IN2-2, IN2-2 protein, Zea mays

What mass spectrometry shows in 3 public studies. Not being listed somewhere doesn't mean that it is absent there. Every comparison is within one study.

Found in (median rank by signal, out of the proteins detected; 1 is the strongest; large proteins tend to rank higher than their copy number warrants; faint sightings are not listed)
root (Zea mays with Herbaspirillum seropedicae) | no. 670 of 1000 (1 study)
root | no. 650 of 960 (1 study)

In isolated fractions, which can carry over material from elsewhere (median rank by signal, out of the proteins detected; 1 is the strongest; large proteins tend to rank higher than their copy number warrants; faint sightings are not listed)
root apoplast, apoplastic fluid | no. 98 of 1200 (1 study)